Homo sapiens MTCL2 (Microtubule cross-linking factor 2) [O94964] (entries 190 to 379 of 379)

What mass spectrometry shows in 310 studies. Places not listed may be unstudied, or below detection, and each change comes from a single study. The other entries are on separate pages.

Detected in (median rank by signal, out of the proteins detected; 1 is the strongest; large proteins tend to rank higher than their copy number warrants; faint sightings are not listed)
• Calu-3 cells | rank 4700 of 7400 (1 study)
• Huh7 cells | rank 5400 of 9800 (3 studies, 5000 to 6200)
• induced pluripotent stem cells | rank 4900 of 8000 (6 studies, 2100 to 5300)
• GP2d cells | rank 4500 of 6700 (1 study)
• T-ALL cells | rank 4800 of 7500 (1 study)
• Ishikawa cells | rank 4600 of 6800 (1 study)
• OV231 cells | rank 4800 of 7200 (1 study)
• Flp-In T-REx 293 cells | rank 5100 of 8300 (1 study)
• mammary xenograft tumor (Homo sapiens with Mus musculus) | rank 5200 of 8100 (1 study)
• retinal pigment epithelium | rank 5000 of 7100 (1 study)
• T-REx-293 cells | rank 5700 of 8900 (1 study)
• LPS141 cells | rank 5500 of 8200 (1 study)
• U2OS cells | rank 5500 of 8300 (4 studies, 4600 to 6500)
• head and neck squamous cell carcinoma tumor | rank 5900 of 9200 (1 study)
• JJN-3 cells | rank 5800 of 8400 (1 study)
• prefrontal cortex | rank 5800 of 8500 (1 study)
• aortic endothelial cells | rank 5900 of 8600 (1 study)
• lung endothelial cells | rank 5900 of 8500 (1 study)
• PSN1 cells | rank 6200 of 8900 (1 study)
• kidney tubular epithelial cells | rank 6400 of 9200 (1 study)
• iPSC-derived cardiomyocytes | rank 7100 of 11000 (1 study)

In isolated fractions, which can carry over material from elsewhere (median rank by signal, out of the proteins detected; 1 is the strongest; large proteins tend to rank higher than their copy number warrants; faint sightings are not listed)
• fibroblasts, cytosol | rank 500 of 6100 (1 study)
• fibroblasts, organelles | rank 680 of 6700 (1 study)
• fibroblasts, cytosol (Homo sapiens with Murine respirovirus) | rank 640 of 5900 (1 study)
• fibroblasts, organelles (Homo sapiens with Murine respirovirus) | rank 700 of 6700 (1 study)
• T47D cells, mitochondria | rank 430 of 2100 (1 study)
• iPSC-derived motor neurons, synaptosomes | rank 560 of 3300 (1 study)
• fibroblasts, nucleus (Homo sapiens with Murine respirovirus) | rank 1700 of 6600 (1 study)
• fibroblasts, nucleus | rank 1700 of 6600 (1 study)

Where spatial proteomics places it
• nucleus (UniProt gives cytoplasm and cytoskeleton) | U2OS cells, CFBE41o- cells

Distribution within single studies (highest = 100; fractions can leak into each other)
• prostate cancer cell lines 100, autonomic ganglia cancer cell lines 97, pleura cancer cell lines 90, thyroid cancer cells 89, down to large intestine cancer cell lines 36
• HCC1569 cells 100, LCC2 cells 85, SK-BR-3 cells 80, HCC1187 cells 65, down to HCC1954 cells 51
• HCC1419 cells 100, HCC1143 cells 69, MDA-MB-157 cells 65, T47D cells 65, down to CAL-51 cells 43
• COR-L24 cells 100, TT cells 15, KYSE-270 cells 8, SU.86.86 cells 3
• CAL-33 cells 100, SK-N-AS cells 48, Jurkat cells 23, HEK293T cells 22
• RPE1 cells 100, U2OS cells 44, HCT116 cells 39, HEK293T cells 25
• NCI-H1975 cells 100, BLM cells 89, NCI-H2030 cells 70, SK-MEL-2 cells 60, down to Jurkat cells 22
• MIA PaCa-2 cells 100, SW1990 cells 57, PANC-1 cells 34, AsPC-1 cells 30, down to Panc 10.05 cells 6
• T47D cells mitochondria 100, MDA-MB-231 cells mitochondria 46, MCF-12F cells mitochondria 28

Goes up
• 22Rv1 prostate cancer cells vs benign RWPE-1 cells, both in MEM [human 22Rv1 prostate cancer cells vs human RWPE-1 benign prostate epithelial cells]: 2.9x (n=3)
• EBV infection (2 days) vs uninfected [primary B cells isolated from human peripheral blood and cultured]: 1.4x (n=3)
• EBV infection (4 days) vs uninfected [primary B cells isolated from human peripheral blood and cultured]: 1.5x (n=3)
• cortical organoids (IDMA medium) vs undifferentiated iPSCs [10-week cortical organoids differentiated from human induced pluripotent stem cells vs human induced pluripotent stem cells (UCLiOO017-A-1 line)]: 2.2x (n=3)
• embryoid bodies vs iPSCs [embryoid bodies differentiated from human hi12 iPSCs vs human hi12 induced pluripotent stem cells]: 1.5x (n=3)
• DFX (iron chelator) treatment vs untreated [human HepG2 cells]: 1.5x (n=3)
• C6L-deleted vs wild-type vaccinia virus infection (12 h) [human HFFF-TERT fibroblasts]: 1.3x (n=3)
• MG132 (from 2 h after infection) vs no MG132, in vaccinia virus infection at 12 h [human HFFF-TERT fibroblasts]: 2.6x (n=3)
• Ngn2-induced neurons (18 days) vs hiPSCs [human hiPSC-derived Ngn2-induced neurons vs human hiPSCs]: 5.9x (n=2)
• day 1 vs day 0 of neuronal differentiation [H9 human embryonic stem cells differentiating into induced neurons by NGN2 induction]: 1.5x (n=2)
• day 2 vs day 0 of neuronal differentiation [H9 human embryonic stem cells differentiating into induced neurons by NGN2 induction]: 2.5x (n=2)
• day 4 vs day 0 of neuronal differentiation [H9 human embryonic stem cells differentiating into induced neurons by NGN2 induction]: 2.4x (n=2)
• day 6 vs day 0 of neuronal differentiation [H9 human embryonic stem cells differentiating into induced neurons by NGN2 induction]: 2.7x (n=2); this study has 3 more such comparisons
• day 7 of neuronal induction vs undifferentiated iPSCs [human iPSC-derived cells carrying doxycycline-inducible NGN2, cultured feeder-free]: 2.1x (n=3)
• day 14 of neuronal induction vs undifferentiated iPSCs [human iPSC-derived cells carrying doxycycline-inducible NGN2, cultured feeder-free]: 1.6x (n=3)
• iPSC 201B7 vs parental dermal fibroblasts [human induced pluripotent stem cells 201B7 vs human dermal fibroblasts HDF1388 in culture]: quantified only in iPSC (n=3)
• day 3 of neuronal differentiation vs undifferentiated iPSCs [human KOLF2.1J iPSCs differentiated into neurons in culture]: 4x (n=5)
• day 7 of neuronal differentiation vs undifferentiated iPSCs [human KOLF2.1J iPSCs differentiated into neurons in culture]: 2.6x (n=5)
• day 10 of neuronal differentiation vs undifferentiated iPSCs [human KOLF2.1J iPSCs differentiated into neurons in culture]: 2.7x (n=5)
• day 14 of neuronal differentiation vs undifferentiated iPSCs [human KOLF2.1J iPSCs differentiated into neurons in culture]: 2.5x (n=5); this study has 2 more such comparisons
• day 17 of differentiation vs day 0 iPSCs [human Ff-I01 iPSCs differentiated into hepatocyte-like cells in 2D culture]: 16x (n=2)
• chronic BRAF-inhibitor resistant vs parental, both DMSO-treated [human K029A melanoma cells]: 1.4x (n=3)
• LNCaP prostate cancer cells vs benign RWPE-1 cells, both in MEM [human LNCaP prostate cancer cells vs human RWPE-1 benign prostate epithelial cells]: 1.6x (n=3)
• large cell neuroendocrine carcinoma vs adenocarcinoma [early-stage non-small cell lung cancer tumours]: 1.6x (n=10)
• PC3 prostate cancer cells vs benign RWPE-1 cells, both in MEM [human PC3 prostate cancer cells vs human RWPE-1 benign prostate epithelial cells]: 2.9x (n=3)
• 48 h after enzymatic dissociation vs undissociated monolayer [human induced pluripotent stem cell-derived retinal pigment epithelium monolayers]: 1.8x (n=3)
• 10 µM TCBPA vs DMSO (8 days) [in vitro differentiated human SGBS adipocytes]: 1.7x (n=4)
• differentiated vs undifferentiated, wild type [human SH-SY5Y neuroblastoma cells]: 1.7x (n=3)
• retinoic acid then retinoic acid plus TPA in 10% FBS for 6 days vs undifferentiated [human SH-SY5Y neuroblastoma cells]: 1.5x (n=3)
• retinoic acid in 3% FBS for 6 days vs undifferentiated [human SH-SY5Y neuroblastoma cells]: 1.7x (n=3)
• retinoic acid then retinoic acid plus TPA in 3% FBS for 6 days vs undifferentiated [human SH-SY5Y neuroblastoma cells]: 1.6x (n=3)

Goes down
• 6 Gy irradiation (48 h) vs untreated, in PBRM1 knockout cells [human 1BR3-hTERT immortalized fibroblasts]: 1.3x (n=2)
• long-term zinc treatment vs untreated [human 22Rv1 prostate cancer cells]: 2.9x (n=3)
• PeS-9 (4 µM, 4 h) vs DMSO vehicle [human 22Rv1 prostate cancer cells]: 1.9x (n=3)
• PeS-9 (4 µM, 48 h) vs DMSO vehicle [human 22Rv1 prostate cancer cells]: 3.7x (n=3)
• gemcitabine (20 nM, 24 h) vs untreated [human A375 melanoma cells]: 1.5x (n=3)
• riboflavin-deficient vs 1 µM riboflavin medium, 144 h [human A375 melanoma cells]: 1.8x (n=5)
• CR-1-31-B (10 nM, 36 h) vs DMSO [human A375 melanoma cells]: 2.6x (n=4)
• influenza A virus infection (18 h) vs mock [human A549 cells]: 1.6x (n=3)
• SARS-CoV-2 infection (24 h) vs uninfected [human A549-ACE2 cells]: 1.4x (n=2)
• prototypic OROV BeAn infection vs mock [brain organoids derived from human induced pluripotent stem cells]: quantified only in Mock (n=3)
• novel reassortant OROV infection vs mock [brain organoids derived from human induced pluripotent stem cells]: quantified only in Mock (n=3)
• ancestral SARS-CoV-2 (3 days) vs not infected [human Calu-3 lung adenocarcinoma cells]: 1.3x (n=3)
• doxycycline-induced EWSR1-ERG knockdown vs untreated [human EW-3 Ewing sarcoma cells with doxycycline-inducible EWSR1-ERG shRNA]: 2.6x (n=3)
• 5 µM FRB44 vs untreated [patient-derived GNS166 glioma stem cells cultured as adherent neural stem cell cultures]: 1.5x (n=4)
• 5 µM FRB56 vs untreated [patient-derived GNS166 glioma stem cells cultured as adherent neural stem cell cultures]: 1.8x (n=4)
• E326K GCase overexpression vs empty vector [human Flp-In T-REx HEK293 cells inducibly expressing V5-FLAG-tagged GCase or empty vector]: 1.5x (n=2)
• L444P GCase overexpression vs empty vector [human Flp-In T-REx HEK293 cells inducibly expressing V5-FLAG-tagged GCase or empty vector]: 1.6x (n=2)
• BI03058451 (1 µM, 24 h) vs DMSO [human HEK293 cells]: 1.7x (n=3)
• cycloheximide (100 µg/ml, 24 h) vs DMSO [human HEK293 cells]: 1.6x (n=3)
• CC-885 (1 µM, 24 h) vs DMSO [human HEK293 cells]: 1.6x (n=3)
• hypoxia (1% O2, 1 week) vs normoxia (21% O2) [human HEK293 wild-type cells]: 2.2x (n=3)
• miR-34a vs negative control siRNA [human HEK293T cells]: 1.5x (n=5)
• abasic-modified miR-34a vs negative control siRNA [human HEK293T cells]: 1.4x (n=5)
• vaccinia virus 8 h vs 18 h mock [human HFFF-TERT fibroblasts]: 1.4x (n=3)
• vaccinia virus 12 h vs 18 h mock [human HFFF-TERT fibroblasts]: 1.7x (n=3)
• vaccinia virus 18 h vs 18 h mock [human HFFF-TERT fibroblasts]: 2x (n=3)
• MVA infection with cytosine arabinoside (18 h) vs mock-infected [human HFFF-TERT telomerase-immortalised foreskin fibroblasts]: 2.1x (n=2)
• narciclasine (24 h) vs DMSO [human HMC3 microglial cells]: 1.7x (n=3)
• Torin2 (24 h) vs DMSO [human HMC3 microglial cells]: 1.5x (n=3)
• replicative senescent vs proliferative [NP-40-insoluble fraction of human IMR90 lung fibroblasts]: 1.6x (n=4)
• replicative senescent vs proliferative, both ATP-supplemented [NP-40-insoluble fraction of human IMR90 lung fibroblasts]: 1.7x (n=4)
• replicative senescent vs proliferative [total lysate of human IMR90 lung fibroblasts]: 1.5x (n=4)
• day 60 vs day 5 of maturation, cTnC D65A mutant [human iPSC-derived cardiomyocytes]: 2.6x (n=3)
• H1N1 (MOI 5, 48 h) vs mock infection [human iPSC-derived (KOLF2.1J) neurons differentiated for 21 days]: 1.5x (n=3)
• differentiation day 1 (24 h) vs proliferating myoblasts (day -1) [immortalized human KM155C25 skeletal muscle satellite cells]: 1.3x (n=3)
• 10 nM R1881 vs ethanol vehicle [human LNCaP cells grown in charcoal-stripped serum medium]: 1.5x (n=3)
• compound T (48 h) vs DMSO [human LNCaP cells]: 3.6x (n=3)
• STARD7 shRNA knockdown vs control shRNA [human MCF7 breast cancer cells]: 3.5x (n=3)
• long-term estrogen-deprived (LTED) vs parental, both serum-starved and unstimulated [human MCF7 breast cancer cells]: 1.6x (n=3)
• tamoxifen-resistant (TAMR) vs parental, both serum-starved and unstimulated [human MCF7 breast cancer cells]: 3.5x (n=3)
• long-term estrogen-deprived (LTED) cells in their own estrogen-free medium vs parental cells in normal medium [human MCF7 breast cancer cells]: 1.7x (n=3)
• tamoxifen-resistant (TAMR) cells with 4-hydroxytamoxifen vs parental cells in normal medium [human MCF7 breast cancer cells]: 2x (n=3)
• long-term estrogen deprivation vs parental regular medium [human MCF7 breast cancer cells]: 1.9x (n=3)
• IFNγ (250 U/ml, 48 h) vs untreated [human MD55A3 melanoma cells]: 3.3x (n=2)
• CD44 siRNA knockdown vs control [human MDA-MB-231 breast cancer cells]: 1.3x (n=3)
• palbociclib (7 days) vs DMSO, serum-free medium for the last 24 h [human MDA-MB-231 breast cancer cells]: 1.3x (n=3)
• JPH203 vs untreated [human MIA PaCa-2 pancreatic cancer cells]: 1.3x (n=3)
• doxycycline-induced CDS2 knockout vs DMSO vehicle [human OMM2.5 uveal melanoma cells expressing Cas9 with a doxycycline-inducible CDS2 sgRNA]: 1.4x (n=3)
• PRLX-93936 (500 nM, 10 h) vs DMSO [human PANC-1 pancreatic cancer cells]: 1.6x (n=3)
• 5 uM brequinar (24 h) vs DMSO [human PaTu-8988T pancreatic cancer cells]: 1.6x (n=3)
• compound T (48 h) vs DMSO [human PC3 cells]: 3.2x (n=3)
• β-boswellic acid (50 µM, 48 h) vs untreated [human PC-3 prostate cancer cells]: 1.5x (n=3)
• differentiation for 10 days vs undifferentiated, wild type [human SH-SY5Y neuroblastoma cells]: 2.5x (n=3)
• 10-fold excess cysteine vs complete medium (24 h) [human SKBR3 cells]: 3.1x (n=3)
• SW620 vs SW480 cells [human SW620 colorectal adenocarcinoma cells vs human SW480 colorectal adenocarcinoma cells]: 1.4x (n=3)
• 40 nM bis-HTE-dd-cGAMP for 18 h vs untreated [human THP-1 monocytic cells]: 1.8x (n=4)
• MVA infection (4 h) vs mock-infected (4 h) [PMA-differentiated human THP-1 macrophages]: 1.7x (n=2)
• MVA infection (12 h) vs mock-infected (12 h) [PMA-differentiated human THP-1 macrophages]: 5.4x (n=2)
• MVA infection with cytosine arabinoside (12 h) vs mock-infected (12 h) [PMA-differentiated human THP-1 macrophages]: 5.1x (n=2)
• heat-inactivated MVA (12 h) vs mock-infected (12 h) [PMA-differentiated human THP-1 macrophages]: 1.7x (n=2)
• EL133 vs DMSO [human U2OS cells]: 1.6x (n=4)
• EL133 vs Bardoxolone [human U2OS cells]: 1.6x (n=4)
• aging vs control [human WI-38 fibroblast cells]: 2.5x

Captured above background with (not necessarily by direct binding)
• ARNTL pull-down vs IgG, enzalutamide-resistant 42D cells [RIME pull-downs from human 42D enzalutamide-resistant prostate cancer cells]: 150x (n=4)
• full-length MKLP2-GFP pull-down vs GFP alone [GFP pull-downs from human cells]: quantified only in MKLP2 full-length (n=3)
• anti-IGF2BP3 pull-down with RNase wash vs control IgG, DMSO vehicle [anti-IGF2BP3 or control IgG immunoprecipitates from human HCT116 cells]: 22x (n=3)
• GFP-TRIB3 pull-down vs GFP alone [anti-GFP pull-downs from human HEK293T cells transiently expressing GFP-fusion proteins]: 28x (n=3)
• GFP-TRIB3 N-terminal deletion pull-down vs GFP alone [anti-GFP pull-downs from human HEK293T cells transiently expressing GFP-fusion proteins]: 23x (n=3)
• GFP-TRIB3 C-terminal deletion pull-down vs GFP alone [anti-GFP pull-downs from human HEK293T cells transiently expressing GFP-fusion proteins]: 28x (n=3)
• GFP-WDFY2 pull-down vs GFP alone [GFP-Trap pull-downs from human hTERT-RPE1 cells stably expressing GFP-WDFY2 vs GFP-Trap pull-downs from human hTERT-RPE1 cells stably expressing GFP]: 10x (n=3)
• ARNTL pull-down vs IgG, cells in FBS [RIME pull-downs from human LNCaP prostate cancer cells]: 140x (n=4)
• ARNTL pull-down vs IgG, cells treated with enzalutamide for 48 h [RIME pull-downs from human LNCaP prostate cancer cells]: 73x (n=4)
• GFP-PRICKLE1 pull-down vs GFP alone [anti-GFP pull-downs from human MDA-MB-231 breast cancer cells stably expressing GFP or GFP-PRICKLE1]: quantified only in GFP-PRICKLE1 (n=2)
• TYK2-TurboID vs TurboID-GFP-NES, both with IFN-α2 for 120 min [streptavidin pull-downs of biotinylated proteins from human MRC-5/hTERT lung fibroblasts expressing TurboID fusions]: quantified only in TYK2 120 min (n=3)
• V5-CT45 pull-down vs V5 alone [anti-V5 pull-downs from human OVCAR5 ovarian cancer cells]: quantified only in OVCAR5 V5-CT45 (n=3)
• HA-NPHP4 wild-type pull-down vs HA-GFP alone [anti-HA pull-downs from human SK-N-BE2 neuroblastoma cells expressing HA-tagged proteins]: quantified only in NPHP4 WT (n=4)
• HA-NPHP4 S862N pull-down vs HA-GFP alone [anti-HA pull-downs from human SK-N-BE2 neuroblastoma cells expressing HA-tagged proteins]: quantified only in NPHP4 S862N (n=4)
• MX2-TurboID fusion vs TurboID released from MX2 (T2A control), no interferon [streptavidin pull-downs of biotinylated proteins from human U87-MG cells expressing doxycycline-induced MX2 constructs with TurboID]: quantified only in MX2 -IFN (n=4)

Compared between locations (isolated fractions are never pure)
• FOXJ1-positive vs FOXJ1-negative epithelium [laser-microdissected epithelial cells from human fallopian tube lesions and high-grade serous carcinoma]: 1.7x higher (n=25)
• foreskin fibroblasts vs H9 embryonic stem cells [Homo sapiens]: 1.3x higher (n=3)
• foreskin fibroblasts vs HS980 embryonic stem cells [Homo sapiens]: 1.3x higher (n=3)
• nuclear fraction vs cytoplasmic fraction [Homo sapiens HEK293F cells]: quantified only in cytoplasm input (n=4)
• CD44-negative GLAST-negative oligodendrocyte-like cells vs CD44-positive GLAST-positive astrocyte-like cells [sorted cells of the IDH1-mutant astrocytoma-derived line LGG275 after growth factor withdrawal]: 1.7x higher (n=3)
• nucleus vs whole cell input [human neural stem cells]: 1.7x lower (n=4)

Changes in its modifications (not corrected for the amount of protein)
• S1164 phosphorylation (O94964): cisplatin for 24 h vs untreated, V5 control cells [human OVCAR5 ovarian cancer cells]: 1.9x lower (n=4)
• S1164 phosphorylation (O94964): cisplatin for 24 h vs untreated, V5-CT45 cells [human OVCAR5 ovarian cancer cells]: 2.1x lower (n=4)
• S1255 phosphorylation (O94964): hypoxia and glucose deprivation vs normoxia and glucose-replete [human 5637 bladder cancer cells]: 4x lower (n=3)
• S1255 phosphorylation (O94964): long-term estrogen-deprived (LTED) vs parental, both serum-starved and unstimulated [human MCF7 breast cancer cells]: 5x lower (n=3)
• S1255 phosphorylation (O94964): brigatinib (2.5 µM, 24 h) vs untreated [human OVCAR-8 ovarian cancer cells]: 1.4x higher (n=3)
• S1255 phosphorylation (O94964): vvDD-IL2 vaccinia virus infection vs mock [human PANC-1 pancreatic carcinoma cells]: 2x lower (n=4)
• S1255 phosphorylation (O94964): USP7 inhibitor (2 h) vs untreated [human retinal pigment epithelial cells]: 1.9x lower (n=3)
• S1255 phosphorylation (O94964): USP7 inhibitor (4 h) vs untreated [human retinal pigment epithelial cells]: 1.9x lower (n=2)
• S1255 phosphorylation (O94964): okadaic acid vs untreated [human retinal pigment epithelial cells]: 1.4x lower (n=3)
• S1255 phosphorylation (O94964): DYRK1B-SFB overexpression (doxycycline, 36 h) vs DYRK1B control line [human RPE1 epithelial cells]: 1.4x lower (n=2)
• S1255 phosphorylation (O94964): DYRK1A(WT)-SFB overexpression vs parental [human RPE-1 retinal pigment epithelial cells]: 1.5x lower (n=4)
• S1255 phosphorylation (O94964): LB-100 (4 µM, 12 h) vs untreated [human SW-480 colorectal adenocarcinoma cells]: 1.7x lower (n=4)
• S1299 phosphorylation (O94964): DYRK1A(WT)-SFB overexpression vs parental [human RPE-1 retinal pigment epithelial cells]: 1.7x lower (n=4)
• S1299 phosphorylation (O94964): kinase-dead DYRK1A(K188R)-SFB vs wild-type DYRK1A-SFB overexpression [human RPE-1 retinal pigment epithelial cells]: 1.8x higher (n=4)
• S1360 phosphorylation (O94964): MRTX1257 (24 h) vs DMSO [human MIA PaCa-2 pancreatic cancer cells]: 1.4x higher (n=4)
• S1422 phosphorylation (O94964): 8 days vs 0 min of differentiation [human pluripotent stem cells differentiating into cerebral organoids]: 1.7x higher (n=4)
• S1459 phosphorylation (O94964): 8 days vs 0 min of differentiation [human pluripotent stem cells differentiating into cerebral organoids]: 1.3x higher (n=4)
• S1482 phosphorylation (O94964): 30 min anti-IgM stimulation vs unstimulated, both with DMSO solvent [human BL-2 Burkitt lymphoma cells]: 2x lower (n=2)
• S1541 phosphorylation (O94964): vvDD-IL2 vaccinia virus infection vs mock [human PANC-1 pancreatic carcinoma cells]: 1.9x lower (n=4)
• S1541 phosphorylation (O94964): 2 µM rosiglitazone vs solvent control [differentiated human SGBS adipocytes at day 12]: 1.6x lower (n=4)
• S1541 phosphorylation (O94964): 8 days vs 0 min of differentiation [human pluripotent stem cells differentiating into cerebral organoids]: 1.3x higher (n=4)
• S1558 phosphorylation (O94964): 10% serum (10 min) vs untreated [human BT-474 cells]: 1.8x higher (n=4)
• S1558 phosphorylation (O94964): 10% serum (10 min) vs untreated [human cardiac myocytes (HCM) in culture]: 4.3x higher (n=4)
• S1558 phosphorylation (O94964): 10% serum (10 min) vs untreated [human HaCaT cells]: 1.8x higher (n=4)
• S1558 phosphorylation (O94964): 10% serum (10 min) vs untreated [human HepG2 cells]: 2.2x higher (n=4)
• S1558 phosphorylation (O94964): 10% serum (10 min) vs untreated [human ML-1 cells]: 2.4x higher (n=4)
• S1637 phosphorylation (O94964): MRTX1257 (24 h) vs DMSO [human NCI-H358 lung cancer cells]: 1.8x lower (n=4)
• S1637 phosphorylation (O94964): MRTX1257 (24 h) vs DMSO [human MIA PaCa-2 pancreatic cancer cells]: 1.8x lower (n=4)
• S1637 phosphorylation (O94964): vvDD-IL2 vaccinia virus infection vs mock [human PANC-1 pancreatic carcinoma cells]: 1.7x lower (n=4)
• S1637 phosphorylation (O94964): USP7 inhibitor (2 h) vs untreated [human retinal pigment epithelial cells]: 1.5x lower (n=3)
• S1637 phosphorylation (O94964): USP7 inhibitor (4 h) vs untreated [human retinal pigment epithelial cells]: 1.4x lower (n=2)
• S175 phosphorylation (O94964): SCF (30 min) vs untreated [human skin-derived mast cells cultured from skin]: 1.8x lower (n=3)
• S175 phosphorylation (O94964): SCF (30 min) vs untreated [human skin-derived mast cells cultured from foreskin tissue]: 1.8x lower (n=3)
• S35 phosphorylation (O94964): SCF (30 min) vs untreated [human skin-derived mast cells cultured from skin]: 2.6x lower (n=3)
• S35 phosphorylation (O94964): SCF (30 min) vs untreated [human skin-derived mast cells cultured from foreskin tissue]: 2.6x lower (n=3)
• S881 phosphorylation (O94964): trametinib (1 µM, 2 h) vs DMSO [human WM239a melanoma cells stably expressing BRAF V600E]: 5.9x higher (n=4)